**Anionic metabolites in human IMR90 fibroblasts after exosomes with versus without CtBP2**

Human IMR90 fibroblasts received exosomes from mouse embryonic fibroblasts carrying either a wild-type CtBP2 knock-in or a mutant that lacks the metabolite-sensing pocket. Only the wild-type exosomes contain CtBP2. CtBP2 binds NADH and acts as a transcriptional corepressor, and the study proposes that its exosomal form channels reducing equivalents toward CYB5R3 and AMPK. Cells were harvested after a day and a half.

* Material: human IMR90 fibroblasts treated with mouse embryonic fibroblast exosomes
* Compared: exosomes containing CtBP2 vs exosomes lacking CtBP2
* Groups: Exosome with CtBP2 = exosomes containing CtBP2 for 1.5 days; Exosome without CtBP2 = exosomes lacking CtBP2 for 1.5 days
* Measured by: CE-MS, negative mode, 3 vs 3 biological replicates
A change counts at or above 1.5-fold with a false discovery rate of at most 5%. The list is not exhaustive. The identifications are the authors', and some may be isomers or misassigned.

Of 194 compounds compared, 3 were higher and none lower in “Exosome with CtBP2” than in “Exosome without CtBP2”.

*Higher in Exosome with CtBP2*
* N-Carbamoylaspartic acid — 2.2×, 3/3 agree
* Orotic acid — 2.1×, 3/3 agree
* dATP — 1.6×, 3/3 agree

N-carbamoylaspartate and orotate are intermediates of de novo pyrimidine synthesis, which feeds into UMP. CAD makes N-carbamoylaspartate and converts it to dihydroorotate, which DHODH then oxidizes to orotate. The exosomes come from two separate donor lines, so cargo other than CtBP2 may also differ.